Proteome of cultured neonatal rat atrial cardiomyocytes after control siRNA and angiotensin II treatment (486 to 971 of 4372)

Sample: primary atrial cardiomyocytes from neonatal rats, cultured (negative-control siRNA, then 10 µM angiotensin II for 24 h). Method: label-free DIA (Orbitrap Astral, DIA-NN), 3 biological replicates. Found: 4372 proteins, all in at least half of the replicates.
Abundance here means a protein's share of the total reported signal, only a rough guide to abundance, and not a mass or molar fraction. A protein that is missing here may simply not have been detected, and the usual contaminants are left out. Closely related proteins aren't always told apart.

gene	description	share (ppm)
Csrp3	Cysteine and glycine-rich protein 3	300
Snrnp70	U1 small nuclear ribonucleoprotein 70 kDa	300
Pabpn1	Poly(A) binding protein, nuclear 1	300
Cpt1b	Carnitine O-palmitoyltransferase 1, muscle isoform	300
Ssr4	Translocon-associated protein subunit delta	300
Vat1	Synaptic vesicle membrane protein VAT-1 homolog	300
Slc25a1	Tricarboxylate transport protein, mitochondrial	300
Rac1	Ras-related C3 botulinum toxin substrate 1	300
Cct3	T-complex protein 1 subunit gamma	290
Snd1	Staphylococcal nuclease domain-containing protein 1	290
Vcan	Versican core protein	290
Psme1	Proteasome activator complex subunit 1	290
Rps15a	Small ribosomal subunit protein uS8	290
Rpl10a	Large ribosomal subunit protein uL1	290
Hsd17b4	Peroxisomal multifunctional enzyme type 2	290
Myadm	Myeloid-associated differentiation marker	290
Qki	KH domain-containing RNA-binding protein QKI	290
Agpat3	1-acylglycerol-3-phosphate O-acyltransferase 3	290
Mtx2	Metaxin 2	290
Myl7	Myosin light chain 7	290
Anxa6	Annexin A6	290
Rhoa	Transforming protein RhoA	290
Plec	Plectin	290
Fkbp9	Peptidyl-prolyl cis-trans isomerase FKBP9	290
Rpl17	Large ribosomal subunit protein uL22	290
Rps24	Small ribosomal subunit protein eS24	290
Ddx39b	Spliceosome RNA helicase Ddx39b	290
Actr1a	Alpha-centractin	280
Tmod1	Tropomodulin-1	280
Fuca1	Tissue alpha-L-fucosidase	280
Hspa4	Heat shock 70 kDa protein 4	280
Trim72	Tripartite motif-containing protein 72	280
Ehd4	EH-domain containing 4	280
Rpl36	Large ribosomal subunit protein eL36	280
Zbed5	Coiled-coil-helix-coiled-coil-helix domain containing protein 2-like 2	280
Ddx23	RNA helicase	280
Fabp5	Fatty acid-binding protein 5	280
Snrpg	Small nuclear ribonucleoprotein G	280
Erp44	Endoplasmic reticulum resident protein 44	280
Ndufc2	NADH dehydrogenase [ubiquinone] 1 subunit C2	280
Flot2	Flotillin-2	280
Mbd2	Methyl-CpG binding domain protein 2	280
Psma7	Proteasome subunit alpha type-7	280
Ak3	GTP:AMP phosphotransferase AK3, mitochondrial	280
Bdh1	D-beta-hydroxybutyrate dehydrogenase, mitochondrial	280
Gsn	Gelsolin	270
Dhx9	RNA helicase	270
Pccb	Propionyl-CoA carboxylase beta chain, mitochondrial	270
Pcbp2	Poly(rC) binding protein 2	270
Ncam1	Neural cell adhesion molecule 1	270
Rcn3	Reticulocalbin-3	270
Ptges3	Prostaglandin E synthase 3	270
Mrps22	Mitochondrial ribosomal protein S22	270
Snrpd1	Small nuclear ribonucleoprotein Sm D1	270
Prkar1a	cAMP-dependent protein kinase type I-alpha regulatory subunit	270
Mesd	LRP chaperone MESD	270
Psmc4	26S proteasome regulatory subunit 6B	270
Fau	Small ribosomal subunit protein eS30	270
Sar1b	Small COPII coat GTPase SAR1B	260
Rpl32	Large ribosomal subunit protein eL32	260
Park7	Parkinson disease protein 7 homolog	260
Rab7a	Ras-related protein Rab-7a	260
Timm8b	Mitochondrial import inner membrane translocase subunit Tim8 B	260
Rbbp7	Histone-binding protein RBBP7	260
Stip1	Stress-induced-phosphoprotein 1	260
Maoa	Amine oxidase [flavin-containing] A	260
Bola3	BolA family member 3	260
Cct5	T-complex protein 1 subunit epsilon	260
Cct2	T-complex protein 1 subunit beta	260
Dsp	Desmoplakin	260
Akap1	A-kinase anchor protein 1, mitochondrial	260
Gnao1	Guanine nucleotide-binding protein G(o) subunit alpha	260
Epb41l2	Erythrocyte membrane protein band 4.1-like 2	260
Tmem65	Transmembrane protein 65	260
Cnpy2	Canopy FGF signaling regulator 2	260
Rpl21	Large ribosomal subunit protein eL21	260
Ndufs7	NADH dehydrogenase [ubiquinone] iron-sulfur protein 7, mitochondrial	250
Ddx39a	ATP-dependent RNA helicase DDX39A	250
Capza1	F-actin-capping protein subunit alpha-1	250
Top1	DNA topoisomerase 1	250
Psma4	Proteasome subunit alpha type-4	250
Hyou1	Hypoxia up-regulated protein 1	250
Ethe1	ETHE1, persulfide dioxygenase	250
Prdx2	Peroxiredoxin-2	250
Septin11	Septin-11	250
Tmed9	Transmembrane emp24 domain-containing protein 9	250
AABR07007121.1	60S ribosomal protein L7a	250
Hm13	Histocompatibility minor 13	250
Neb	Nebulin	250
Cavin2	Caveolae-associated protein 2	250
Rpl28	Large ribosomal subunit protein eL28	250
Ddx3x	RNA helicase	250
Cct4	T-complex protein 1 subunit delta	250
Popdc2	Popeye domain containing 2	250
Nucb1	Nucleobindin-1	250
Hnrnpa0	Heterogeneous nuclear ribonucleoprotein A0	250
Flna	Filamin A	250
Kgd4	Mitochondrial ribosomal protein S36	250
Swap70	Switching B-cell complex subunit SWAP70	250
Txnl1	Thioredoxin-like protein 1	240
Capza2	F-actin-capping protein subunit alpha-2	240
Lonp1	Lon protease homolog, mitochondrial	240
Bckdha	2-oxoisovalerate dehydrogenase subunit alpha, mitochondrial	240
Arhgdia	Rho GDP-dissociation inhibitor 1	240
Pmpcb	Mitochondrial-processing peptidase subunit beta	240
Mrps34	Mitochondrial ribosomal protein S34	240
Hibadh	3-hydroxyisobutyrate dehydrogenase, mitochondrial	240
Myh9	Myosin-9	240
Myo1c	Unconventional myosin-Ic	240
Stt3a	Dolichyl-diphosphooligosaccharide--protein glycosyltransferase subunit STT3A	240
Pgrmc2	Membrane-associated progesterone receptor component 2	240
Tubb4b	Tubulin beta-4B chain	240
Dad1	Dolichyl-diphosphooligosaccharide--protein glycosyltransferase subunit DAD1	240
Elavl1	ELAV-like protein 1	240
Khsrp	Far upstream element-binding protein 2	240
Slc25a12	Electrogenic aspartate/glutamate antiporter SLC25A12, mitochondrial	240
Acad8	Acyl-CoA dehydrogenase family, member 8	240
Grsf1	G-rich RNA sequence binding factor 1	240
Slc25a20	Mitochondrial carnitine/acylcarnitine carrier protein	240
Srsf2	Serine/arginine-rich splicing factor 2	240
Cirbp	Cold-inducible RNA-binding protein	240
Hexb	Beta-hexosaminidase subunit beta	240
Psmd11	26S proteasome non-ATPase regulatory subunit 11	240
Pebp1	Phosphatidylethanolamine-binding protein 1	240
Neu1	Sialidase-1	240
P4ha1	Prolyl 4-hydroxylase subunit alpha-1	230
Clu	Clusterin	230
Rab5a	Ras-related protein Rab-5A	230
Ndufa12	NADH dehydrogenase [ubiquinone] 1 alpha subcomplex subunit 12	230
Ndufb4	NADH dehydrogenase [ubiquinone] 1 beta subcomplex subunit 4	230
Obscn	Obscurin, cytoskeletal calmodulin and titin-interacting RhoGEF	230
Gaa	Lysosomal alpha-glucosidase	230
Rpn2	Dolichyl-diphosphooligosaccharide--protein glycosyltransferase subunit 2	230
Med14	Mediator of RNA polymerase II transcription subunit 14	230
Gar1	H/ACA ribonucleoprotein complex subunit 1	230
Rpl15	Large ribosomal subunit protein eL15	230
Psmc5	26S proteasome regulatory subunit 8	230
Bcat2	Branched-chain-amino-acid aminotransferase, mitochondrial	230
Adprhl1	ADP-ribosylhydrolase like 1	230
Gnb1	Guanine nucleotide-binding protein G(I)/G(S)/G(T) subunit beta-1	230
Eif3h	Eukaryotic translation initiation factor 3 subunit H	230
Pkp2	Plakophilin-2	230
Pck2	phosphoenolpyruvate carboxykinase (GTP)	230
Pgrmc1	Membrane-associated progesterone receptor component 1	230
Glb1	Beta-galactosidase	230
Arsb	Arylsulfatase B	230
Synpo	Synaptopodin	230
Skp1	S-phase kinase-associated protein 1	230
Cat	Catalase	230
Itga5	Integrin subunit alpha 5	230
Cltb	Clathrin light chain B	230
Rps26	Small ribosomal subunit protein eS26	230
Cox6a1	Cytochrome c oxidase subunit 6A1, mitochondrial	230
Grn	Progranulin	230
Hnrnpr	Heterogeneous nuclear ribonucleoprotein R	220
Cav3	Caveolin-3	220
Tmed10	Transmembrane emp24 domain-containing protein 10	220
Dpep1	Dipeptidase 1	220
Ctnnb1	Catenin beta-1	220
Ybx1	Y-box-binding protein 1	220
Rpn1	Dolichyl-diphosphooligosaccharide--protein glycosyltransferase subunit 1	220
Psmc1	26S proteasome regulatory subunit 4	220
Ndufb3	NADH dehydrogenase [ubiquinone] 1 beta subcomplex subunit 3	220
Ppp2r1a	Protein phosphatase 2 scaffold subunit A alpha	220
Casq1	Calsequestrin-1	220
Rpl39	Large ribosomal subunit protein eL39	220
Ptrh2	peptidyl-tRNA hydrolase	220
Ganab	Glucosidase II alpha subunit	220
Ctnna1	Catenin alpha-1	220
Nucb2	Nucleobindin-2	220
Pdia4	Protein disulfide-isomerase A4	220
S100a11	Protein S100-A11	220
Eif5a	Eukaryotic translation initiation factor 5A-1	220
Pdlim1	PDZ and LIM domain protein 1	220
Supt6h	Transcription elongation factor spt6	220
Ndufa5	NADH dehydrogenase [ubiquinone] 1 alpha subcomplex subunit 5	220
Krt8	Keratin, type II cytoskeletal 8	220
Rbp1	Retinol-binding protein 1	220
Mapre1	Microtubule-associated protein RP/EB family member 1	220
H1-1	Histone H1.1	220
AABR07032457.1	60S ribosomal protein L21	210
Hnrnpul2	Heterogeneous nuclear ribonucleoprotein U-like 2	210
Wdr1	WD repeat-containing protein 1	210
Akr1b1	Aldo-keto reductase family 1 member B1	210
RT1-Aw2	Class I histocompatibility antigen, Non-RT1.A alpha-1 chain	210
Mpst	3-mercaptopyruvate sulfurtransferase	210
Mgst3	Microsomal glutathione S-transferase 3	210
Tmem109	Voltage-gated monoatomic cation channel TMEM109	210
Ndufa11	NADH dehydrogenase [ubiquinone] 1 alpha subcomplex subunit 11	210
Rras	Ras-related protein R-Ras	210
Dnaja3	DnaJ heat shock protein family (Hsp40) member A3	210
Ywhag	14-3-3 protein gamma	210
Arpc4	Actin-related protein 2/3 complex subunit 4	210
Pcbp1	Poly(rC) binding protein 1	210
Pmpca	Mitochondrial-processing peptidase subunit alpha	210
Snw1	SNW domain-containing protein 1	210
Slc12a7	Solute carrier family 12 member 7	210
Dhrs4	Dehydrogenase/reductase SDR family member 4	210
Fkbp10	peptidylprolyl isomerase	210
U2af2	Splicing factor U2AF subunit	210
Lasp1	LIM and SH3 domain protein 1	210
Dpysl3	Dihydropyrimidinase-related protein 3	210
Smim20	Small integral membrane protein 20	210
Plbd2	Putative phospholipase B-like 2	210
Nup153	Nuclear pore complex protein Nup153	210
Rpl29	Large ribosomal subunit protein eL29	210
Phf5a	PHD finger-like domain-containing protein 5A	210
Anp32b	Acidic leucine-rich nuclear phosphoprotein 32 family member B	210
Map6	Microtubule-associated protein 6	200
Atp6v0d1	V-type proton ATPase subunit	200
Cd47	Leukocyte surface antigen CD47	200
Myh10	Myosin-10	200
Capzb	F-actin-capping protein subunit beta	200
Ak1	Adenylate kinase isoenzyme 1	200
Pls3	Plastin-3	200
Tst	Thiosulfate sulfurtransferase	200
Rpl5	Large ribosomal subunit protein uL18	200
Arl6ip5	PRA1 family protein 3	200
Stoml2	Stomatin-like protein 2, mitochondrial	200
Lgmn	Legumain	200
Mvp	Major vault protein	200
Timm50	Mitochondrial import inner membrane translocase subunit TIM50	200
Txn2	Thioredoxin, mitochondrial	200
Mt-nd4	NADH-ubiquinone oxidoreductase chain 4	200
Mt-cyb	Cytochrome b	200
Gstp1	Glutathione S-transferase P	200
Prdx6	Peroxiredoxin-6	200
Ppp2ca	Serine/threonine-protein phosphatase 2A catalytic subunit alpha isoform	200
Clpp	ATP-dependent Clp protease proteolytic subunit	200
Dnajb11	DnaJ homolog subfamily B member 11	200
Ckb	Creatine kinase B-type	200
Eef2	Elongation factor 2	200
Sdhd	Succinate dehydrogenase [ubiquinone] cytochrome b small subunit, mitochondrial	200
Rab2a	Ras-related protein Rab-2A	200
Hspb8	Heat shock protein beta-8	200
Mix23	Protein MIX23	200
Rala	Ras-related protein Ral-A	200
Aco1	Cytoplasmic aconitate hydratase	200
Ssb	Lupus La protein homolog	200
Dpysl2	Dihydropyrimidinase-related protein 2	200
Mt-nd1	NADH-ubiquinone oxidoreductase chain 1	200
Rsu1	Ras suppressor protein 1	200
Tpm2	Tropomyosin beta chain	190
Arf4	ADP-ribosylation factor 4	190
Psip1	PC4 and SFRS1-interacting protein	190
Coq9	Ubiquinone biosynthesis protein COQ9, mitochondrial	190
Pbxip1	Pre-B-cell leukemia transcription factor-interacting protein 1	190
U2af1	U2 small nuclear RNA auxiliary factor 1	190
Snrnp40	Small nuclear ribonucleoprotein U5 subunit 40	190
Mlip	Muscular LMNA-interacting protein	190
Coq3	Ubiquinone biosynthesis O-methyltransferase, mitochondrial	190
Tgm2	Protein-glutamine gamma-glutamyltransferase 2	190
Stmn1	Stathmin	190
Cd36	Platelet glycoprotein 4	190
Ezr	Ezrin	190
Rbpms	RNA-binding protein with multiple splicing	190
Tcp1	T-complex protein 1 subunit alpha	190
Cyb5a	Cytochrome b5	190
Igf2r	Insulin-like growth factor 2 receptor	190
Rab6a	Ras-related protein Rab-6A	190
Mrps27	Mitochondrial ribosomal protein S27	190
Slc16a1	Monocarboxylate transporter 1	190
S100a10	Protein S100-A10	190
Utrn	Utrophin	190
Gpc1	Glypican-1	190
Clpb	Mitochondrial disaggregase	190
Acot13	Acyl-CoA thioesterase 13	190
Anxa1	Annexin A1	180
Lmnb2	Lamin B2	180
Pygm	Glycogen phosphorylase, muscle form	180
Ptbp1	Polypyrimidine tract-binding protein 1	180
Ofd1	Ofd1 centriole and centriolar satellite protein	180
Acot9	Acyl-CoA thioesterase 9	180
Isca2	Iron-sulfur cluster assembly 2	180
Ppa2	inorganic diphosphatase	180
Snrpa	U1 small nuclear ribonucleoprotein A	180
Mlec	Malectin	180
Psmc3	26S proteasome regulatory subunit 6A	180
Pycr2	Pyrroline-5-carboxylate reductase 2	180
Thrap3	Thyroid hormone receptor-associated protein 3	180
Mfge8	Lactadherin	180
Glrx5	Glutaredoxin 5	180
Nrap	Nebulin-related anchoring protein	180
Septin7	Septin-7	180
Kank2	KN motif and ankyrin repeat domain-containing protein 2	180
Lman2	Lectin, mannose-binding 2	180
Rtn4ip1	Reticulon 4 interacting protein 1	180
Vamp2	Vesicle-associated membrane protein 2	180
Cspg4	Chondroitin sulfate proteoglycan 4	180
Clpx	ATP-dependent clpX-like chaperone, mitochondrial	180
Aldh7a1	Alpha-aminoadipic semialdehyde dehydrogenase	180
Tagln	Transgelin	180
Tm9sf2	Transmembrane 9 superfamily member 2	180
Fam136a	Protein FAM136A	180
Por	NADPH--cytochrome P450 reductase	180
Hsdl2	Hydroxysteroid dehydrogenase-like protein 2	180
Htra2	HtrA serine peptidase 2	180
Crat	Carnitine O-acetyltransferase	180
Ddx17	RNA helicase	180
Gba1	Glucosylceramidase	180
Myef2	Myelin expression factor 2	180
Sumo1	Small ubiquitin-related modifier 1	180
Spryd4	SPRY domain-containing protein 4	180
Rps5	Small ribosomal subunit protein uS7	180
Ralb	Ras-related protein Ral-B	180
Dpp7	Dipeptidyl peptidase 2	180
Sypl1	Synaptophysin-like 1	180
Prkar2a	cAMP-dependent protein kinase type II-alpha regulatory subunit	180
Sar1a	small monomeric GTPase	180
Tpr	Nucleoprotein TPR	180
Bag2	BAG cochaperone 2	180
Amacr	Alpha-methylacyl-CoA racemase	180
ifitm3	Interferon-induced transmembrane protein 3	180
Eif4a3	Eukaryotic initiation factor 4A-III	180
Ap2m1	AP-2 complex subunit mu	170
Mcee	Methylmalonyl CoA epimerase	170
Rtn3	Reticulon-3	170
Atad1	Outer mitochondrial transmembrane helix translocase	170
Hsd11b1	11-beta-hydroxysteroid dehydrogenase 1	170
Puf60	Poly(U)-binding-splicing factor PUF60	170
Timm10	Mitochondrial import inner membrane translocase subunit Tim10	170
Mydgf	Myeloid-derived growth factor	170
Coq6	Ubiquinone biosynthesis monooxygenase COQ6, mitochondrial	170
Surf4	Surfeit locus protein 4	170
Clta	Clathrin light chain A	170
Pc	Pyruvate carboxylase, mitochondrial	170
Nfs1	Cysteine desulfurase	170
Rpl36a	Large ribosomal subunit protein eL42	170
Reep5	Receptor expression-enhancing protein 5	170
Marcks	Myristoylated alanine-rich C-kinase substrate	170
Opa1	Dynamin-like GTPase OPA1, mitochondrial	170
Apool	MICOS complex subunit	170
Mycbp	Myc binding protein	170
Ppp1ca	Serine/threonine-protein phosphatase PP1-alpha catalytic subunit	170
Hint1	Adenosine 5'-monophosphoramidase HINT1	170
Acad9	Complex I assembly factor ACAD9, mitochondrial	170
Cd44	CD44 antigen	170
Arl8b	ADP-ribosylation factor-like protein 8B	170
Mpc1	Mitochondrial pyruvate carrier 1	170
Adck2	NADH:ubiquinone oxidoreductase subunit B2	170
Mtdh	Protein LYRIC	170
Col6a1	Collagen type VI alpha 1 chain	170
Sdhc	Succinate dehydrogenase cytochrome b560 subunit, mitochondrial	170
Pdxdc1	Pyridoxal-dependent decarboxylase domain-containing protein 1	170
Sf3b2	Splicing factor 3b, subunit 2	170
Rangap1	RAN GTPase activating protein 1	170
Dbt	Dihydrolipoamide acetyltransferase component of pyruvate dehydrogenase complex	170
Tomm40	Mitochondrial import receptor subunit TOM40 homolog	170
Icam1	Intercellular adhesion molecule 1	170
Glg1	Golgi apparatus protein 1	170
Sap18	Histone deacetylase complex subunit SAP18	170
Actr3	Actin-related protein 3	170
Eif2s1	Eukaryotic translation initiation factor 2 subunit 1	170
Ddx21	Nucleolar RNA helicase 2	170
Clptm1	CLPTM1 regulator of GABA type A receptor forward trafficking	160
Ap2s1	AP-2 complex subunit sigma	160
Ecsit	Evolutionarily conserved signaling intermediate in Toll pathway, mitochondrial	160
Mrps28	Mitochondrial ribosomal protein S28	160
Tomm22	Mitochondrial import receptor subunit TOM22 homolog	160
Diablol1	Direct IAP-binding protein with low pI	160
Tmem126a	Transmembrane protein 126A	160
Cacna2d2	Voltage-dependent calcium channel subunit alpha-2/delta-2	160
Slc2a1	Solute carrier family 2, facilitated glucose transporter member 1	160
Tns1	Tensin 1	160
Ube2n	Ubiquitin-conjugating enzyme E2 N	160
Col18a1	Collagen type XVIII alpha 1 chain	160
Letm1	Mitochondrial proton/calcium exchanger protein	160
Tkt	Transketolase	160
Col4a1	Collagen type IV alpha 1 chain	160
Uba2	SUMO-activating enzyme subunit 2	160
Tmem70	Transmembrane protein 70	160
Npc2	NPC intracellular cholesterol transporter 2	160
Smu1	WD40 repeat-containing protein SMU1	160
Ptpn11	Tyrosine-protein phosphatase non-receptor type 11	160
Psma6	Proteasome subunit alpha type-6	160
Speg	Striated muscle-specific serine/threonine-protein kinase	160
Gcdh	Glutaryl-CoA dehydrogenase, mitochondrial	160
Ppp1cb	Serine/threonine-protein phosphatase PP1-beta catalytic subunit	160
Mrpl24	Large ribosomal subunit protein uL24m	160
Pcyox1l	Pcyox1l protein	160
Timm44	Mitochondrial import inner membrane translocase subunit TIM44	160
CH082_RAT	UPF0598 protein C8orf82 homolog	160
Mrpl14	Large ribosomal subunit protein uL14m	160
Lgals3bp	Galectin-3-binding protein	160
Bckdhb	2-oxoisovalerate dehydrogenase subunit beta, mitochondrial	160
Rps12l11	40S ribosomal protein S12	160
Ndufa3	NADH dehydrogenase [ubiquinone] 1 alpha subcomplex subunit 3	160
Eci2	Enoyl-CoA delta isomerase 2	160
Gtpbp8	GTP-binding protein 8	160
Hmgb2	High mobility group protein B2	160
Psmc2	26S proteasome regulatory subunit 7	160
Srsf6	Serine/arginine-rich splicing factor 6	160
Ppp1r12a	Protein phosphatase 1 regulatory subunit 12A	160
Sec22b	Vesicle-trafficking protein SEC22b	160
Akap8l	A-kinase anchoring protein 8 like	160
Cap1	Adenylyl cyclase-associated protein 1	160
Col1a2	Collagen alpha-2(I) chain	160
Mrps5	Small ribosomal subunit protein uS5m	160
Rcc1	Regulator of chromosome condensation 1	160
Psmd4	26S proteasome non-ATPase regulatory subunit 4	160
Ywhah	14-3-3 protein eta	160
Psmb4	Proteasome subunit beta type-4	150
Pam	Peptidylglycine alpha-amidating monooxygenase	150
Afg3l2	AFG3 like matrix AAA peptidase subunit 2	150
Ube2v1	Similar to ubiquitin-conjugating enzyme E2 variant 1	150
Prp4k	Serine/threonine-protein kinase PRP4 homolog	150
Hspb6	Heat shock protein beta-6	150
Snta1	Syntrophin, alpha 1	150
P4ha2	procollagen-proline 4-dioxygenase	150
Mrps23	Mitochondrial ribosomal protein S23	150
Cand1	Cullin-associated NEDD8-dissociated protein 1	150
Srrm2	Serine/arginine repetitive matrix 2	150
Manf	Mesencephalic astrocyte-derived neurotrophic factor	150
Psmb2	Proteasome subunit beta type-2	150
Palmd	Palmdelphin	150
Snrpa1	Small nuclear ribonucleoprotein polypeptide A'	150
Mcam	Cell surface glycoprotein MUC18	150
Psma5	Proteasome subunit alpha type-5	150
Ndufaf1	Complex I intermediate-associated protein 30, mitochondrial	150
Dmd	Dystrophin	150
Fam50a	Family with sequence similarity 50, member A	150
Sec31a	Protein transport protein Sec31A	150
Ckm	Creatine kinase M-type	150
Rpl9	Large ribosomal subunit protein uL6	150
Hexa	Beta-hexosaminidase subunit alpha	150
Tpp2	Tripeptidyl-peptidase 2	150
Coa3	Cytochrome c oxidase assembly factor 3	150
Acin1	Apoptotic chromatin condensation inducer 1	150
Pttg1ip	Pituitary tumor-transforming gene 1 protein-interacting protein	150
Lamtor4	Ragulator complex protein LAMTOR4	150
Dync1h1	Cytoplasmic dynein 1 heavy chain 1	150
Tada2b	Transcriptional adaptor 2B	150
Ap2b1	AP-2 complex subunit beta	150
Tln2	Talin 2	150
Apoe	Apolipoprotein E	150
Jph2	Junctophilin-2	150
Lman1	Protein ERGIC-53	150
Gpx1	Glutathione peroxidase 1	150
Isg15	ISG15 ubiquitin-like modifier	150
Pgam1	Phosphoglycerate mutase 1	150
Cxadr	Coxsackievirus and adenovirus receptor homolog	150
Magoh	Protein mago nashi homolog	150
Hmgn2	Non-histone chromosomal protein HMG-17	150
Rbm14	RNA binding motif protein 14	150
Pygb	Glycogen phosphorylase, brain form	150
Mgst1	Microsomal glutathione S-transferase 1	150
Gcsh	Glycine cleavage system H protein, mitochondrial	150
Apoo	MICOS complex subunit	150
Hmgb1	High mobility group protein B1	150
Atad3a	ATPase family AAA domain-containing protein 3A	150
Elob	Elongin-B	150
Mgp	Matrix Gla protein	150
Mtfp1	Mitochondrial fission process protein 1	150
Scarb2	Lysosome membrane protein 2	150
Macroh2a2	Core histone macro-H2A	150
Ndufaf4	NADH dehydrogenase [ubiquinone] 1 alpha subcomplex assembly factor 4	150
Aldh4a1	Delta-1-pyrroline-5-carboxylate dehydrogenase, mitochondrial	150
Cpox	Oxygen-dependent coproporphyrinogen-III oxidase, mitochondrial	150
Gng12	Guanine nucleotide-binding protein subunit gamma	150
Comtd1	Catechol-O-methyltransferase domain containing 1	150
Hsd17b8	(3R)-3-hydroxyacyl-CoA dehydrogenase	150
Sec11a	Signal peptidase complex catalytic subunit SEC11A	150
Chchd4	Mitochondrial intermembrane space import and assembly protein 40	150
Nasp	Nuclear autoantigenic sperm protein	150
Dag1	Dystroglycan 1	150
Fubp3	Far upstream element binding protein 3	150
St13	Hsc70-interacting protein	150
P3h1	Prolyl 3-hydroxylase 1	150
Ilf3	Interleukin enhancer-binding factor 3	150
Prpf40a	Pre-mRNA processing factor 40 homolog A	140
Dpm1	Dolichol-phosphate mannosyltransferase subunit 1	140
Nudt19	Acyl-coenzyme A diphosphatase NUDT19	140
Bola1	BolA family member 1	140
Coq8a	Atypical kinase COQ8A, mitochondrial	140
Bcam	Basal cell adhesion molecule	140
Hnrnpul1	Heterogeneous nuclear ribonucleoprotein U-like 1	140
Cpsf6	Cleavage and polyadenylation specificity factor subunit 6	140
Cct7	T-complex protein 1 subunit eta	140
Csnk2a2	Casein kinase II subunit alpha	140
Eif4a1	RNA helicase	140
Aldh18a1	Delta-1-pyrroline-5-carboxylate synthase	140
Rab23	RAB23, member RAS oncogene family	140
Ppp1r12b	Protein phosphatase 1 regulatory subunit	140
Lap3	Cytosol aminopeptidase	140
Poldip2	DNA polymerase delta interacting protein 2	140
Rnh1	Ribonuclease inhibitor	140